## MOB1A MOB kinase activator-like 1A in Arabidopsis thaliana [Q9FHI1]

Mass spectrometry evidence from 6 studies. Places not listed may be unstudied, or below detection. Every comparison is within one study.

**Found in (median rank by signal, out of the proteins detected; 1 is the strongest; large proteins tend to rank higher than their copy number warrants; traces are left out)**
* whole plant; #2200 of 10000 (1 study)
* root; #2600 of 7800 (2 studies, 2300 to 2900)
* seed; #5000 of 7800 (1 study)

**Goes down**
* carbon starvation vs control with carbon, in atg7 knockout — Arabidopsis thaliana plants — 2.2x (n=4)

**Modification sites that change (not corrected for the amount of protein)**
* K105 ubiquitination (K-ε-GG) (Q9FHI1): dexamethasone (10 µM, 6 h, VND7 induction) vs mock, in VND7-VP16-GR line — 10-day-old Arabidopsis thaliana seedlings — 1.8x lower (n=4)